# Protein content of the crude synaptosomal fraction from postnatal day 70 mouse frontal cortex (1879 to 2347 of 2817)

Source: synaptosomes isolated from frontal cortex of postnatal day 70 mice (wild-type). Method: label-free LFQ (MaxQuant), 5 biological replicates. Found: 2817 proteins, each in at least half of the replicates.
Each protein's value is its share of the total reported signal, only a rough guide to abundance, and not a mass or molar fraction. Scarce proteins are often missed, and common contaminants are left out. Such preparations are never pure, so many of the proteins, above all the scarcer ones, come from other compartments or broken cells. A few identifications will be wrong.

| Gene | Share (ppm) | Found in |
| --- | --- | --- |
| Tiam2 | 46 | 5/5 |
| Rab4a | 46 | 5/5 |
| Pfdn2 | 46 | 5/5 |
| Rnh1 | 46 | 5/5 |
| Eif3f | 46 | 5/5 |
| Cbr3 | 46 | 5/5 |
| Tsnax | 46 | 5/5 |
| Ppp1r12a | 45 | 5/5 |
| Camkk1 | 45 | 5/5 |
| Gstz1 | 45 | 5/5 |
| Pdpk1 | 45 | 5/5 |
| Phaf1 | 45 | 4/5 |
| Hmgb3 | 45 | 4/5 |
| Begain | 45 | 5/5 |
| Pde6d | 45 | 4/5 |
| Xpo7 | 45 | 5/5 |
| Arpc1b | 45 | 5/5 |
| Vcam1 | 45 | 5/5 |
| Adprh | 45 | 5/5 |
| Psmd8 | 45 | 5/5 |
| Tm9sf3 | 45 | 5/5 |
| Scfd1 | 45 | 5/5 |
| Rars1 | 45 | 5/5 |
| Cul2 | 45 | 5/5 |
| Ddx39b | 45 | 5/5 |
| Gprin3 | 44 | 5/5 |
| Gramd1b | 44 | 4/5 |
| Ccdc177 | 44 | 5/5 |
| Nedd4 | 44 | 5/5 |
| Pgls | 44 | 5/5 |
| Tmem126a | 44 | 5/5 |
| Micu1 | 44 | 5/5 |
| Clvs2/Clvs1 | 44 | 5/5 |
| Puf60 | 44 | 5/5 |
| Rabggta | 44 | 5/5 |
| Clstn1 | 44 | 5/5 |
| Ago2 | 44 | 5/5 |
| Nwd2 | 44 | 5/5 |
| Mtmr1 | 44 | 5/5 |
| Pcdh7 | 44 | 5/5 |
| Nckipsd | 44 | 5/5 |
| Uchl5 | 44 | 5/5 |
| Creld1 | 44 | 5/5 |
| Sh3bgrl | 43 | 5/5 |
| Rgs14 | 43 | 5/5 |
| Rftn2 | 43 | 5/5 |
| Rab11fip2 | 43 | 5/5 |
| Prkab2 | 43 | 4/5 |
| Fn3k | 43 | 5/5 |
| G6pdx | 43 | 5/5 |
| Mt3 | 43 | 5/5 |
| Tsn | 43 | 5/5 |
| Dgkz | 43 | 4/5 |
| Cpt1a | 43 | 5/5 |
| Fmn2 | 43 | 5/5 |
| Mcee | 43 | 5/5 |
| Snap29 | 43 | 5/5 |
| Mtpn | 43 | 4/5 |
| Xpo1 | 43 | 5/5 |
| Rbp1 | 43 | 5/5 |
| Cdh10 | 43 | 5/5 |
| Bzw1 | 43 | 5/5 |
| Gorasp2 | 43 | 5/5 |
| Ankrd63 | 42 | 3/5 |
| Ppp1r12c | 42 | 5/5 |
| Vamp3 | 42 | 5/5 |
| Q8C3W1 | 42 | 5/5 |
| Fnbp1l | 42 | 5/5 |
| Ubxn1 | 42 | 4/5 |
| Ppfia2 | 42 | 5/5 |
| Gcdh | 42 | 5/5 |
| Zdhhc5 | 42 | 5/5 |
| Nme3 | 42 | 4/5 |
| Ildr2 | 42 | 5/5 |
| Mrps22 | 42 | 4/5 |
| Scarb2 | 42 | 5/5 |
| Atox1 | 42 | 4/5 |
| Tmed2 | 42 | 5/5 |
| Txndc12 | 42 | 5/5 |
| Dgkh | 42 | 5/5 |
| Lsm12 | 42 | 3/5 |
| Plcl2 | 42 | 5/5 |
| Enpp6 | 42 | 5/5 |
| Hmgcl | 41 | 5/5 |
| Mcat | 41 | 5/5 |
| Serpinb1a | 41 | 3/5 |
| Eml1 | 41 | 5/5 |
| Apba1 | 41 | 5/5 |
| Gnl1 | 41 | 5/5 |
| Katnb1 | 41 | 5/5 |
| Fdps | 41 | 5/5 |
| Eif3c | 41 | 5/5 |
| Emc4 | 41 | 4/5 |
| Rasal2 | 41 | 4/5 |
| Hccs | 41 | 5/5 |
| Larp1 | 41 | 5/5 |
| Pitpnc1 | 41 | 5/5 |
| Acox1 | 41 | 4/5 |
| Eif3i | 41 | 5/5 |
| Iscu | 41 | 5/5 |
| Gsto1 | 41 | 5/5 |
| Map7d2 | 41 | 4/5 |
| Abcd3 | 41 | 5/5 |
| Atg3 | 41 | 5/5 |
| Uqcc2 | 41 | 5/5 |
| Eef1e1 | 41 | 5/5 |
| Eif3h | 40 | 5/5 |
| Stx16 | 40 | 5/5 |
| Hcn1 | 40 | 5/5 |
| Cdc42ep4 | 40 | 5/5 |
| Brox | 40 | 4/5 |
| Aspscr1 | 40 | 5/5 |
| Trappc5 | 40 | 4/5 |
| Gcat | 40 | 5/5 |
| Txndc17 | 40 | 4/5 |
| Fam81a | 40 | 4/5 |
| Vamp7 | 40 | 5/5 |
| Fermt2 | 40 | 5/5 |
| Tars1 | 40 | 5/5 |
| Stx8 | 40 | 5/5 |
| Pithd1 | 40 | 4/5 |
| Grm7 | 40 | 5/5 |
| Mlip | 40 | 5/5 |
| Lrrc8a | 40 | 5/5 |
| Tsr2 | 40 | 5/5 |
| Hpx | 40 | 5/5 |
| Coro7 | 40 | 5/5 |
| Kiaa1671 | 40 | 4/5 |
| Rab11fip5 | 40 | 5/5 |
| Iba57 | 39 | 5/5 |
| Adrm1 | 39 | 5/5 |
| Nedd4l | 39 | 5/5 |
| Dctn6 | 39 | 3/5 |
| Dcun1d1 | 39 | 5/5 |
| Cars1 | 39 | 5/5 |
| Ipcef1 | 39 | 5/5 |
| Hnrnpdl | 39 | 5/5 |
| Hnrnph1 | 39 | 5/5 |
| Epm2aip1 | 39 | 5/5 |
| Arxes2/Arxes1 | 39 | 4/5 |
| Sorbs1 | 39 | 5/5 |
| Rbm3 | 39 | 5/5 |
| Abce1 | 39 | 5/5 |
| Nutf2 | 39 | 3/5 |
| Oga | 39 | 5/5 |
| Pcnp | 39 | 4/5 |
| Gng7 | 38 | 4/5 |
| Fsd1 | 38 | 5/5 |
| Mical3 | 38 | 5/5 |
| Mark4 | 38 | 5/5 |
| Arhgap26 | 38 | 5/5 |
| Erc1 | 38 | 5/5 |
| Trio | 38 | 5/5 |
| Slc39a10 | 38 | 5/5 |
| Ubqln1 | 38 | 5/5 |
| Map1s | 38 | 5/5 |
| Cers1 | 38 | 5/5 |
| Hexa | 38 | 5/5 |
| Msra | 38 | 4/5 |
| Raph1 | 38 | 5/5 |
| Sgpl1 | 38 | 4/5 |
| Ufc1 | 38 | 5/5 |
| Mrrf | 38 | 4/5 |
| Eif3k | 38 | 5/5 |
| Bcr | 38 | 5/5 |
| Rab31 | 38 | 5/5 |
| Prune1 | 38 | 5/5 |
| Dcaf7 | 38 | 3/5 |
| Vcpip1 | 38 | 5/5 |
| Nudcd3 | 38 | 3/5 |
| Hnrnpa0 | 38 | 5/5 |
| Prkag2 | 37 | 5/5 |
| Cntn4 | 37 | 5/5 |
| Anxa11 | 37 | 4/5 |
| Rgs20 | 37 | 5/5 |
| Wipi2 | 37 | 5/5 |
| Nit2 | 37 | 4/5 |
| Gipc1 | 37 | 5/5 |
| Snx6 | 37 | 5/5 |
| Eif3l | 37 | 5/5 |
| Ptk2 | 37 | 5/5 |
| Stt3a | 37 | 5/5 |
| C2cd5 | 37 | 5/5 |
| Sdc4 | 37 | 5/5 |
| Rabl6 | 37 | 5/5 |
| Ppp1r2 | 37 | 3/5 |
| Lman1 | 37 | 4/5 |
| Tsc2 | 37 | 5/5 |
| Lpcat1 | 37 | 5/5 |
| Apba2 | 36 | 5/5 |
| Vamp4 | 36 | 4/5 |
| Cnpy3 | 36 | 5/5 |
| Ptp4a1 | 36 | 5/5 |
| Ppm1f | 36 | 5/5 |
| Wdr44 | 36 | 5/5 |
| Dhrs7b | 36 | 5/5 |
| U2af2 | 36 | 5/5 |
| L2hgdh | 36 | 5/5 |
| Gucy1a2 | 36 | 5/5 |
| Tiprl | 36 | 5/5 |
| Them6 | 36 | 4/5 |
| Fxr2 | 36 | 5/5 |
| Oxsr1 | 35 | 5/5 |
| Htt | 35 | 5/5 |
| Surf4 | 35 | 5/5 |
| Atpaf1 | 35 | 4/5 |
| Hnrnpl | 35 | 5/5 |
| Limch1 | 35 | 4/5 |
| Lmo7 | 35 | 5/5 |
| Necab2 | 35 | 5/5 |
| Ciapin1 | 35 | 4/5 |
| Tmed4 | 35 | 5/5 |
| Ahsg | 35 | 5/5 |
| Gart | 35 | 5/5 |
| Pex14 | 35 | 5/5 |
| Sf1 | 35 | 4/5 |
| Bcap31 | 35 | 4/5 |
| Lpcat4 | 35 | 5/5 |
| Ptprn2 | 35 | 5/5 |
| Wdr45b | 35 | 5/5 |
| Irgq | 35 | 5/5 |
| Wfs1 | 35 | 5/5 |
| Rnf14 | 34 | 5/5 |
| Edf1 | 34 | 5/5 |
| Akr1e2 | 34 | 4/5 |
| Pym1 | 34 | 5/5 |
| Nck2 | 34 | 5/5 |
| Cul1 | 34 | 5/5 |
| Arhgap35 | 34 | 5/5 |
| Dpp10 | 34 | 5/5 |
| Mrps27 | 34 | 5/5 |
| Clcn3 | 34 | 4/5 |
| Ccdc136 | 34 | 4/5 |
| Anxa2 | 34 | 5/5 |
| Dag1 | 34 | 5/5 |
| Oxsm | 34 | 5/5 |
| Nisch | 34 | 5/5 |
| Cacna1a | 34 | 5/5 |
| Robo2 | 34 | 5/5 |
| Tbc1d9b | 34 | 5/5 |
| Srp68 | 34 | 5/5 |
| Lmtk3 | 34 | 5/5 |
| Eif1ax/Eif1a | 34 | 4/5 |
| Csnk1e | 34 | 5/5 |
| Elmo2 | 34 | 5/5 |
| Dagla | 34 | 4/5 |
| Hdhd3 | 34 | 5/5 |
| Pgm3 | 34 | 5/5 |
| Cryzl1 | 34 | 5/5 |
| Umps | 34 | 5/5 |
| Fam120c | 34 | 5/5 |
| RTRAF | 34 | 5/5 |
| Pisd | 33 | 4/5 |
| Epb42 | 33 | 5/5 |
| Mrpl4 | 33 | 4/5 |
| Pptc7 | 33 | 5/5 |
| Fkbp1b | 33 | 3/5 |
| Mrps35 | 33 | 5/5 |
| Lars1 | 33 | 5/5 |
| Spryd4 | 33 | 3/5 |
| Tnks1bp1 | 33 | 5/5 |
| Wdfy3 | 33 | 5/5 |
| Ube3a | 33 | 5/5 |
| Acad8 | 33 | 5/5 |
| Pdpr | 33 | 4/5 |
| Rabep1 | 33 | 5/5 |
| Dgki | 33 | 5/5 |
| Rangap1 | 33 | 5/5 |
| Arhgef12 | 33 | 5/5 |
| Crtc1 | 33 | 4/5 |
| Gripap1 | 33 | 5/5 |
| Fam234b | 33 | 5/5 |
| Preb | 33 | 5/5 |
| Hdgfl3 | 33 | 4/5 |
| Nras | 32 | 4/5 |
| Ocrl | 32 | 5/5 |
| Arcn1 | 32 | 5/5 |
| Dab2ip | 32 | 5/5 |
| Slc27a1 | 32 | 5/5 |
| Adcyap1r1 | 32 | 4/5 |
| Plaa | 32 | 5/5 |
| Rras2 | 32 | 3/5 |
| Tjp1 | 32 | 5/5 |
| Rdh11 | 32 | 3/5 |
| Pabpc4 | 32 | 5/5 |
| Atp9a | 32 | 5/5 |
| Iars1 | 32 | 5/5 |
| Grk2 | 32 | 5/5 |
| Sgsm1 | 32 | 4/5 |
| Rab9a | 32 | 5/5 |
| Acsl4 | 32 | 5/5 |
| Dhcr7 | 32 | 4/5 |
| Zyx | 32 | 5/5 |
| Sema4a | 32 | 5/5 |
| Uba2 | 32 | 5/5 |
| Gng2 | 32 | 3/5 |
| Ak2 | 31 | 5/5 |
| Ptpn5 | 31 | 5/5 |
| Exoc1 | 31 | 5/5 |
| Trappc6b | 31 | 5/5 |
| Dhodh | 31 | 5/5 |
| Slc2a1 | 31 | 4/5 |
| Slc24a2 | 31 | 3/5 |
| Pcdhgc5 | 31 | 5/5 |
| Abcf2 | 31 | 5/5 |
| Mtmr2 | 31 | 5/5 |
| Dmac2l | 31 | 4/5 |
| Rtn4rl2 | 31 | 5/5 |
| Slk | 31 | 5/5 |
| Srsf2 | 31 | 5/5 |
| Pdp1 | 31 | 5/5 |
| Trappc4 | 31 | 5/5 |
| Dap3 | 31 | 5/5 |
| Traf3 | 31 | 5/5 |
| Eif4a3 | 31 | 5/5 |
| Pcbp3 | 31 | 5/5 |
| Golm2 | 31 | 5/5 |
| Rab24 | 31 | 4/5 |
| Ddah2 | 31 | 5/5 |
| Alad | 31 | 5/5 |
| Dpp7 | 31 | 5/5 |
| Apc | 31 | 5/5 |
| Tomm34 | 31 | 5/5 |
| Ppp6c | 30 | 5/5 |
| Ppp6r2 | 30 | 5/5 |
| Celf4 | 30 | 5/5 |
| Mrpl49 | 30 | 4/5 |
| Snrpa | 30 | 4/5 |
| Atat1 | 30 | 5/5 |
| Psd | 30 | 5/5 |
| Drg2 | 30 | 5/5 |
| Acan | 30 | 3/5 |
| Mmab | 30 | 4/5 |
| Hook3 | 30 | 5/5 |
| Fdxr | 30 | 5/5 |
| Ralb | 30 | 5/5 |
| Fkbp15 | 30 | 4/5 |
| Nploc4 | 30 | 5/5 |
| Brcc3 | 30 | 4/5 |
| Plxna3 | 30 | 4/5 |
| Cpd | 30 | 5/5 |
| Slc4a8 | 30 | 5/5 |
| Slc7a8 | 29 | 5/5 |
| Mrpl28 | 29 | 5/5 |
| Psmd5 | 29 | 5/5 |
| Mblac2 | 29 | 5/5 |
| Pigs | 29 | 5/5 |
| Crtac1 | 29 | 4/5 |
| Pnpla8 | 29 | 4/5 |
| Psd3 | 29 | 5/5 |
| Pcsk2 | 29 | 4/5 |
| Pdcd5 | 29 | 5/5 |
| Psmd9 | 29 | 3/5 |
| Rhot2 | 29 | 5/5 |
| Trappc9 | 29 | 5/5 |
| Vps11 | 29 | 5/5 |
| Lyplal1 | 29 | 5/5 |
| Mrpl40 | 29 | 4/5 |
| Coa7 | 29 | 3/5 |
| Atg5 | 29 | 4/5 |
| Efnb2 | 28 | 5/5 |
| Rnf214 | 28 | 5/5 |
| Jup | 28 | 5/5 |
| Tdrkh | 28 | 5/5 |
| Tbcb | 28 | 5/5 |
| Spata2l | 28 | 4/5 |
| Abl2 | 28 | 5/5 |
| Slc25a44 | 28 | 4/5 |
| Ap3m1 | 28 | 5/5 |
| Ptpmt1 | 28 | 5/5 |
| Tmem181a | 28 | 5/5 |
| Sh3kbp1 | 28 | 5/5 |
| Gfm1 | 28 | 5/5 |
| Arhgap21 | 28 | 5/5 |
| Acap2 | 28 | 4/5 |
| Clcn6 | 28 | 5/5 |
| Ech1 | 28 | 3/5 |
| Vps35l | 28 | 5/5 |
| Gmppb | 28 | 5/5 |
| Ppp6r3 | 28 | 5/5 |
| Ptpn9 | 28 | 5/5 |
| Ptp4a2 | 28 | 5/5 |
| Apool | 28 | 5/5 |
| Grpel1 | 28 | 5/5 |
| Dcun1d3 | 28 | 5/5 |
| Tm9sf4 | 28 | 5/5 |
| Armc6 | 28 | 5/5 |
| Rab9b | 28 | 5/5 |
| Syt17 | 28 | 5/5 |
| Fam98b | 28 | 5/5 |
| Pak2 | 28 | 5/5 |
| Sphkap | 28 | 3/5 |
| Mydgf | 27 | 4/5 |
| Mrps9 | 27 | 5/5 |
| Ist1 | 27 | 3/5 |
| Tpbg | 27 | 5/5 |
| Exoc6b | 27 | 5/5 |
| Crkl | 27 | 5/5 |
| Reps2 | 27 | 5/5 |
| Phldb1 | 27 | 5/5 |
| Tbrg4 | 27 | 5/5 |
| Acsf3 | 27 | 5/5 |
| Cbx3 | 27 | 5/5 |
| Celf1 | 27 | 4/5 |
| Trnt1 | 27 | 3/5 |
| Mtor | 27 | 5/5 |
| Adss1 | 27 | 4/5 |
| Gnpda1 | 27 | 4/5 |
| Ppm1b | 27 | 5/5 |
| Ehbp1 | 27 | 4/5 |
| Cdk5r2 | 27 | 5/5 |
| Taok2 | 27 | 5/5 |
| Elavl2 | 27 | 5/5 |
| Tmem132a | 27 | 5/5 |
| Eps15 | 27 | 4/5 |
| Th | 26 | 4/5 |
| Acbd5 | 26 | 4/5 |
| C2cd4c | 26 | 3/5 |
| Dnajc13 | 26 | 5/5 |
| Ccz1 | 26 | 4/5 |
| Ubxn4 | 26 | 5/5 |
| Fgg | 26 | 5/5 |
| Pik3r4 | 26 | 5/5 |
| Gpc4 | 26 | 5/5 |
| Sh2d5 | 26 | 5/5 |
| Akap1 | 26 | 4/5 |
| Emc7 | 26 | 3/5 |
| Hmgcs1 | 26 | 5/5 |
| Bax | 26 | 5/5 |
| Kalrn | 26 | 5/5 |
| Copb2 | 26 | 5/5 |
| Sdcbp | 26 | 4/5 |
| Gldc | 26 | 5/5 |
| Mrpl9 | 26 | 4/5 |
| 2410002F23Rik | 26 | 5/5 |
| Jpt1 | 26 | 4/5 |
| Prr7 | 25 | 5/5 |
| Mrpl1 | 25 | 5/5 |
| Mtmr7 | 25 | 5/5 |
| Stim1 | 25 | 5/5 |
| Gstm7/Gstm2 | 25 | 4/5 |
| Coq5 | 25 | 5/5 |
| Adpgk | 25 | 5/5 |
| Sec24b | 25 | 5/5 |
| Aimp2 | 25 | 5/5 |
| Nlgn4l | 25 | 4/5 |
| Isoc1 | 25 | 4/5 |
| Lgmn | 25 | 5/5 |
| Nup188 | 25 | 3/5 |
| Tigar | 25 | 5/5 |
| Rasgrf2 | 25 | 5/5 |
| Yif1b | 25 | 3/5 |
| Nova2 | 25 | 5/5 |
| Gtpbp1 | 25 | 5/5 |
| Poldip2 | 25 | 5/5 |
| Rwdd1 | 25 | 4/5 |
| Nav1 | 25 | 5/5 |
| Nos1 | 25 | 5/5 |
| Mrpl39 | 25 | 5/5 |
| Shmt2 | 25 | 5/5 |
| Tmem9 | 25 | 5/5 |
| Ufd1 | 25 | 4/5 |
| Qars1 | 25 | 4/5 |
| Cldn10 | 24 | 4/5 |
| Ptprj | 24 | 5/5 |
| Pak5 | 24 | 5/5 |
| Pin4 | 24 | 5/5 |
| Ppp1r21 | 24 | 5/5 |
| Abhd10 | 24 | 4/5 |